# VIP peptides (Vip) in Rattus norvegicus [P01283]

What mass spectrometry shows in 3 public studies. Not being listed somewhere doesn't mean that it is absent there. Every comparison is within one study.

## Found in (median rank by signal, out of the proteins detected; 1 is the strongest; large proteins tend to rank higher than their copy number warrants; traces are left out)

  prefrontal cortex — #7 of 64 (1 study)
  amygdala — #10 of 76 (1 study)
  nucleus accumbens — #26 of 64 (1 study)
  dorsal striatum — #36 of 66 (1 study)
  hippocampus — #4000 of 8500 (2 studies, 2500 to 5600)

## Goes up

  NHE6 knockout vs wild type — hippocampus of 8.5-month-old male rats — 1.7x (n=7)